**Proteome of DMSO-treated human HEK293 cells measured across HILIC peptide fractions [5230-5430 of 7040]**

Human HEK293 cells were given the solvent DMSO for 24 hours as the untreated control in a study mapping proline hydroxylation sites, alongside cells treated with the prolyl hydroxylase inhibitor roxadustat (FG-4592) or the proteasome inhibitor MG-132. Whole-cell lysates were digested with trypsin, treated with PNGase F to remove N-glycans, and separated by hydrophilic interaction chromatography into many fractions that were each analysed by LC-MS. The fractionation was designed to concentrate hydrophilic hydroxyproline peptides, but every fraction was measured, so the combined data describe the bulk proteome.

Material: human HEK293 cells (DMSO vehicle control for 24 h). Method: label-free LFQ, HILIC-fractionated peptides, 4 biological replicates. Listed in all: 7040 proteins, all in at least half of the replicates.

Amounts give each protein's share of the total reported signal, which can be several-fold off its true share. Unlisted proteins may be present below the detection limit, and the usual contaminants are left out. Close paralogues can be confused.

| Gene | Accession | Protein name | Amount (ppm) |
| --- | --- | --- | --- |
| SOX2 | P48431 | Transcription factor SOX-2 | 11 |
| CDK5RAP2 | Q96SN8 | CDK5 regulatory subunit-associated protein 2 | 11 |
| SRXN1 | Q9BYN0 | Sulfiredoxin-1 | 11 |
| STX3 | Q13277 | Syntaxin-3 | 11 |
| LRCH4 | O75427 | Leucine-rich repeat and calponin homology domain-containing protein 4 | 11 |
| ZSWIM8 | A7E2V4 | Zinc finger SWIM domain-containing protein 8 | 11 |
| BUB1 | O43683 | Mitotic checkpoint serine/threonine-protein kinase BUB1 | 11 |
| PHF2 | O75151 | Lysine-specific demethylase PHF2 | 11 |
| TARBP2 | Q15633 | RISC-loading complex subunit TARBP2 | 11 |
| SUFU | Q9UMX1 | Suppressor of fused homolog | 11 |
| EXT2 | Q93063 | Exostosin-2 | 11 |
| ANAPC10 | Q9UM13 | Anaphase-promoting complex subunit 10 | 11 |
| WLS | Q5T9L3 | Protein wntless homolog | 11 |
| EMB | Q6PCB8 | Embigin | 11 |
| CRYBG3 | Q68DQ2 | Very large A-kinase anchor protein | 11 |
| GCAT | O75600 | 2-amino-3-ketobutyrate coenzyme A ligase, mitochondrial | 11 |
| RAPGEF6 | Q8TEU7 | Rap guanine nucleotide exchange factor 6 | 11 |
| RSAD1 | Q9HA92 | Radical S-adenosyl methionine domain-containing protein 1, mitochondrial | 11 |
| MED21 | Q13503 | Mediator of RNA polymerase II transcription subunit 21 | 11 |
| SPTLC2 | O15270 | Serine palmitoyltransferase 2 | 11 |
| EHD3 | Q9NZN3 | EH domain-containing protein 3 | 11 |
| UBR3 | Q6ZT12 | E3 ubiquitin-protein ligase UBR3 | 11 |
| MIOS | Q9NXC5 | GATOR2 complex protein MIOS | 11 |
| EGR1 | P18146 | Early growth response protein 1 | 11 |
| SLC25A17 | O43808 | Peroxisomal membrane protein PMP34 | 11 |
| NUF2 | Q9BZD4 | Kinetochore protein Nuf2 | 11 |
| RFK | Q969G6 | Riboflavin kinase | 11 |
| HERC1 | Q15751 | Probable E3 ubiquitin-protein ligase HERC1 | 11 |
| PRKD3 | O94806 | Serine/threonine-protein kinase D3 | 11 |
| COMMD7 | Q86VX2 | COMM domain-containing protein 7 | 11 |
| NCKIPSD | Q9NZQ3 | NCK-interacting protein with SH3 domain | 11 |
| HOXB9 | P17482 | Homeobox protein Hox-B9 | 11 |
| KANSL3 | Q9P2N6 | KAT8 regulatory NSL complex subunit 3 | 11 |
| USP37 | Q86T82 | Ubiquitin carboxyl-terminal hydrolase 37 | 11 |
| AGPAT3 | Q9NRZ7 | 1-acyl-sn-glycerol-3-phosphate acyltransferase gamma | 11 |
| DCP2 | Q8IU60 | m7GpppN-mRNA hydrolase | 11 |
| NME7 | Q9Y5B8 | Nucleoside diphosphate kinase homolog 7 | 11 |
| NDUFAF7 | Q7L592 | Protein arginine methyltransferase NDUFAF7, mitochondrial | 11 |
| CNOT7 | Q9UIV1 | CCR4-NOT transcription complex subunit 7 | 11 |
| FNBP1L | Q5T0N5 | Formin-binding protein 1-like | 11 |
| SNX7 | Q9UNH6 | Sorting nexin-7 | 11 |
| PCYOX1L | Q8NBM8 | Prenylcysteine oxidase 1-like | 11 |
| VPS52 | Q8N1B4 | Vacuolar protein sorting-associated protein 52 homolog | 11 |
| NOTCH2 | Q04721 | Neurogenic locus notch homolog protein 2 | 11 |
| PAPOLG | Q9BWT3 | Poly(A) polymerase gamma | 11 |
| FIGNL1 | Q6PIW4 | Fidgetin-like protein 1 | 11 |
| SLC4A7 | Q9Y6M7 | Sodium bicarbonate cotransporter 3 | 11 |
| CLASRP | Q8N2M8 | CLK4-associating serine/arginine rich protein | 11 |
| PDE4D | Q08499 | 3',5'-cyclic-AMP phosphodiesterase 4D | 11 |
| TOM1L2 | Q6ZVM7 | TOM1-like protein 2 | 11 |
| ATXN7L3B | Q96GX2 | Ataxin-7-like protein 3B | 11 |
| NBAS | A2RRP1 | NBAS subunit of NRZ tethering complex | 11 |
| GRPEL2 | Q8TAA5 | GrpE protein homolog 2, mitochondrial | 11 |
| KNL1 | Q8NG31 | Outer kinetochore KNL1 complex subunit KNL1 | 11 |
| SIKE1 | Q9BRV8 | Suppressor of IKBKE 1 | 11 |
| JAK1 | P23458 | Tyrosine-protein kinase JAK1 | 11 |
| TWNK | Q96RR1 | Twinkle mtDNA helicase | 11 |
| SLC4A2 | P04920 | Anion exchange protein 2 | 11 |
| CASKIN2 | Q8WXE0 | Caskin-2 | 11 |
| RBM20 | Q5T481 | RNA-binding protein 20 | 11 |
| CACHD1 | Q5VU97 | VWFA and cache domain-containing protein 1 | 11 |
| ARNT | P27540 | Aryl hydrocarbon receptor nuclear translocator | 11 |
| MYO19 | Q96H55 | Unconventional myosin-XIX | 11 |
| PTK2 | Q05397 | Focal adhesion kinase 1 | 11 |
| RCCD1 | A6NED2 | RCC1 domain-containing protein 1 | 11 |
| FYTTD1 | Q96QD9 | UAP56-interacting factor | 11 |
| ZFYVE26 | Q68DK2 | Zinc finger FYVE domain-containing protein 26 | 11 |
| ZNF281 | Q9Y2X9 | Zinc finger protein 281 | 11 |
| CEP78 | Q5JTW2 | Centrosomal protein of 78 kDa | 11 |
| MADD | Q8WXG6 | MAP kinase-activating death domain protein | 11 |
| CAMKMT | Q7Z624 | Calmodulin-lysine N-methyltransferase | 11 |
| RNF168 | Q8IYW5 | E3 ubiquitin-protein ligase RNF168 | 11 |
| SAPCD2 | Q86UD0 | Suppressor APC domain-containing protein 2 | 11 |
| KAT5 | Q92993 | Histone acetyltransferase KAT5 | 11 |
| SH3GL2 | Q99962 | Endophilin-A1 | 11 |
| KIF18A | Q8NI77 | Kinesin-like protein KIF18A | 11 |
| AURKAIP1 | Q9NWT8 | Small ribosomal subunit protein mS38 | 11 |
| FLVCR1 | Q9Y5Y0 | Choline/ethanolamine transporter FLVCR1 | 11 |
| SETMAR | Q53H47 | Histone-lysine N-methyltransferase SETMAR | 11 |
| TMEM237 | Q96Q45 | Transmembrane protein 237 | 11 |
| RALBP1 | Q15311 | RalA-binding protein 1 | 11 |
| OTUD5 | Q96G74 | OTU domain-containing protein 5 | 11 |
| DVL3 | Q92997 | Segment polarity protein dishevelled homolog DVL-3 | 11 |
| SLC38A9 | Q8NBW4 | Neutral amino acid transporter 9 | 11 |
| TNFRSF10B | O14763 | Tumor necrosis factor receptor superfamily member 10B | 11 |
| TCF3 | P15923 | Transcription factor E2-alpha | 11 |
| TAB2 | Q9NYJ8 | TGF-beta-activated kinase 1 and MAP3K7-binding protein 2 | 11 |
| GDE1 | Q9NZC3 | Glycerophosphodiester phosphodiesterase 1 | 11 |
| ZNF614 | Q8N883 | Zinc finger protein 614 | 11 |
| ZDBF2 | Q9HCK1 | DBF4-type zinc finger-containing protein 2 | 11 |
| ALKBH4 | Q9NXW9 | Alpha-ketoglutarate-dependent dioxygenase alkB homolog 4 | 11 |
| TOB2 | Q14106 | Protein Tob2 | 10 |
| ZFYVE9 | O95405 | Zinc finger FYVE domain-containing protein 9 | 10 |
| BAD | Q92934 | Bcl2-associated agonist of cell death | 10 |
| ACD | Q96AP0 | Adrenocortical dysplasia protein homolog | 10 |
| POP5 | Q969H6 | Ribonuclease P/MRP protein subunit POP5 | 10 |
| CDC42EP4 | Q9H3Q1 | Cdc42 effector protein 4 | 10 |
| LDAH | Q9H6V9 | Lipid droplet-associated hydrolase | 10 |
| MLLT10 | P55197 | Protein AF-10 | 10 |
| USP6NL | Q92738 | USP6 N-terminal-like protein | 10 |
| CTTNBP2NL | Q9P2B4 | CTTNBP2 N-terminal-like protein | 10 |
| QSOX2 | Q6ZRP7 | Sulfhydryl oxidase 2 | 10 |
| TOMM40L | Q969M1 | Mitochondrial import receptor subunit TOM40B | 10 |
| FBXL20 | Q96IG2 | F-box/LRR-repeat protein 20 | 10 |
| MIS18BP1 | Q6P0N0 | Mis18-binding protein 1 | 10 |
| CYB5R4 | Q7L1T6 | Cytochrome b5 reductase 4 | 10 |
| RAB11FIP2 | Q7L804 | Rab11 family-interacting protein 2 | 10 |
| OPTN | Q96CV9 | Optineurin | 10 |
| TAF5L | O75529 | TAF5-like RNA polymerase II p300/CBP-associated factor-associated factor 65 kDa subunit 5L | 10 |
| COBL | O75128 | Protein cordon-bleu | 10 |
| ELAVL2 | Q12926 | ELAV-like protein 2 | 10 |
| FASTKD5 | Q7L8L6 | FAST kinase domain-containing protein 5, mitochondrial | 10 |
| MPLKIP | Q8TAP9 | M-phase-specific PLK1-interacting protein | 10 |
| SECISBP2 | Q96T21 | Selenocysteine insertion sequence-binding protein 2 | 10 |
| DOT1L | Q8TEK3 | Histone-lysine N-methyltransferase, H3 lysine-79 specific | 10 |
| ZMYND11 | Q15326 | Zinc finger MYND domain-containing protein 11 | 10 |
| PPP6R2 | O75170 | Serine/threonine-protein phosphatase 6 regulatory subunit 2 | 10 |
| PLCL2 | Q9UPR0 | Inactive phospholipase C-like protein 2 | 10 |
| CABIN1 | Q9Y6J0 | Calcineurin-binding protein cabin-1 | 10 |
| DSCC1 | Q9BVC3 | Sister chromatid cohesion protein DCC1 | 10 |
| ULK1 | O75385 | Serine/threonine-protein kinase ULK1 | 10 |
| ZNF24 | P17028 | Zinc finger protein 24 | 10 |
| CENPQ | Q7L2Z9 | Centromere protein Q | 10 |
| SOX4 | Q06945 | Transcription factor SOX-4 | 10 |
| RFXAP | O00287 | Regulatory factor X-associated protein | 10 |
| MTMR3 | Q13615 | Phosphatidylinositol-3,5-bisphosphate 3-phosphatase MTMR3 | 10 |
| CBX2 | Q14781 | Chromobox protein homolog 2 | 10 |
| FARP1 | Q9Y4F1 | FERM, ARHGEF and pleckstrin domain-containing protein 1 | 10 |
| CBX6 | O95503 | Chromobox protein homolog 6 | 10 |
| TRPT1 | Q86TN4 | tRNA 2'-phosphotransferase 1 | 10 |
| TENT4B | Q8NDF8 | Terminal nucleotidyltransferase 4B | 10 |
| ATF1 | P18846 | Cyclic AMP-dependent transcription factor ATF-1 | 10 |
| GOLM1 | Q8NBJ4 | Golgi membrane protein 1 | 10 |
| EHMT2 | Q96KQ7 | Histone-lysine N-methyltransferase EHMT2 | 10 |
| BET1 | O15155 | BET1 homolog | 10 |
| LRCH1 | Q9Y2L9 | Leucine-rich repeat and calponin homology domain-containing protein 1 | 10 |
| MAML1 | Q92585 | Mastermind-like protein 1 | 10 |
| SMTN | P53814 | Smoothelin | 10 |
| HMCES | Q96FZ2 | Abasic site processing protein HMCES | 10 |
| JPH1 | Q9HDC5 | Junctophilin-1 | 10 |
| UBP1 | Q9NZI7 | Upstream-binding protein 1 | 10 |
| GPAT3 | Q53EU6 | Glycerol-3-phosphate acyltransferase 3 | 10 |
| AP4B1 | Q9Y6B7 | AP-4 complex subunit beta-1 | 10 |
| EXOC6 | Q8TAG9 | Exocyst complex component 6 | 10 |
| MECR | Q9BV79 | Enoyl-[acyl-carrier-protein] reductase, mitochondrial | 10 |
| RAB29 | O14966 | Ras-related protein Rab-7L1 | 10 |
| KIF3B | O15066 | Kinesin-like protein KIF3B | 10 |
| SLC17A5 | Q9NRA2 | Sialin | 10 |
| VANGL1 | Q8TAA9 | Vang-like protein 1 | 10 |
| FAM117B | Q6P1L5 | Protein FAM117B | 10 |
| PKMYT1 | Q99640 | Membrane-associated tyrosine- and threonine-specific cdc2-inhibitory kinase | 10 |
| LAMB1 | P07942 | Laminin subunit beta-1 | 10 |
| RWDD4 | Q6NW29 | RWD domain-containing protein 4 | 10 |
| TROAP | Q12815 | Tastin | 10 |
| DOCK9 | Q9BZ29 | Dedicator of cytokinesis protein 9 | 10 |
| TAF1 | P21675 | Transcription initiation factor TFIID subunit 1 | 10 |
| CACTIN | Q8WUQ7 | Splicing factor Cactin | 10 |
| PIGT | Q969N2 | GPI-anchor transamidase component PIGT | 10 |
| KMT2C | Q8NEZ4 | Histone-lysine N-methyltransferase 2C | 10 |
| SUPT20H | Q8NEM7 | Transcription factor SPT20 homolog | 10 |
| BRIP1 | Q9BX63 | Fanconi anemia group J protein | 10 |
| RAPGEF2 | Q9Y4G8 | Rap guanine nucleotide exchange factor 2 | 10 |
| GSTZ1 | O43708 | Maleylacetoacetate isomerase | 10 |
| TCEAL4 | Q96EI5 | Transcription elongation factor A protein-like 4 | 10 |
| PARP2 | Q9UGN5 | Poly [ADP-ribose] polymerase 2 | 10 |
| PHC1 | P78364 | Polyhomeotic-like protein 1 | 10 |
| PLEKHA1 | Q9HB21 | Pleckstrin homology domain-containing family A member 1 | 10 |
| PHACTR2 | O75167 | Phosphatase and actin regulator 2 | 10 |
| PATZ1 | Q9HBE1 | POZ-, AT hook-, and zinc finger-containing protein 1 | 10 |
| VAMP7 | P51809 | Vesicle-associated membrane protein 7 | 10 |
| TAPBP | O15533 | Tapasin | 10 |
| NARF | Q9UHQ1 | Nuclear prelamin A recognition factor | 9.9 |
| CEP131 | Q9UPN4 | Centrosomal protein of 131 kDa | 9.9 |
| SMARCAL1 | Q9NZC9 | SWI/SNF-related matrix-associated actin-dependent regulator of chromatin subfamily A-like protein 1 | 9.9 |
| KIF7 | Q2M1P5 | Kinesin-like protein KIF7 | 9.9 |
| DCAF6 | Q58WW2 | DDB1- and CUL4-associated factor 6 | 9.9 |
| NBEA | Q8NFP9 | Neurobeachin | 9.9 |
| DHRS3 | O75911 | Short-chain dehydrogenase/reductase 3 | 9.9 |
| GRAMD1A | Q96CP6 | Protein Aster-A | 9.9 |
| TANGO6 | Q9C0B7 | Transport and Golgi organization protein 6 homolog | 9.9 |
| EHHADH | Q08426 | Peroxisomal bifunctional enzyme | 9.9 |
| TTC21B | Q7Z4L5 | Tetratricopeptide repeat protein 21B | 9.9 |
| RALGAPA1 | Q6GYQ0 | Ral GTPase-activating protein subunit alpha-1 | 9.8 |
| CCDC186 | Q7Z3E2 | Coiled-coil domain-containing protein 186 | 9.8 |
| KCTD2 | Q14681 | BTB/POZ domain-containing protein KCTD2 | 9.8 |
| EYA4 | O95677 | Protein phosphatase EYA4 | 9.8 |
| ISCA1 | Q9BUE6 | Iron-sulfur cluster assembly 1 homolog, mitochondrial | 9.8 |
| HECA | Q9UBI9 | Headcase protein homolog | 9.8 |
| PUS3 | Q9BZE2 | tRNA pseudouridine(38/39) synthase | 9.8 |
| VMA22 | Q96NT0 | Vacuolar ATPase assembly protein VMA22 | 9.8 |
| NUDT12 | Q9BQG2 | NAD-capped RNA hydrolase NUDT12 | 9.8 |
| FBXL12 | Q9NXK8 | F-box/LRR-repeat protein 12 | 9.8 |
| MCRS1 | Q96EZ8 | Microspherule protein 1 | 9.8 |
| SFXN2 | Q96NB2 | Sideroflexin-2 | 9.8 |
| NFRKB | Q6P4R8 | Nuclear factor related to kappa-B-binding protein | 9.8 |
| SLC12A4 | Q9UP95 | Solute carrier family 12 member 4 | 9.8 |
| PIEZO1 | Q92508 | Piezo-type mechanosensitive ion channel component 1 | 9.7 |
| DNAJB4 | Q9UDY4 | DnaJ homolog subfamily B member 4 | 9.7 |
| KAT6B | Q8WYB5 | Histone acetyltransferase KAT6B | 9.7 |
| DAPK3 | O43293 | Death-associated protein kinase 3 | 9.7 |
| SP2 | Q02086 | Transcription factor Sp2 | 9.7 |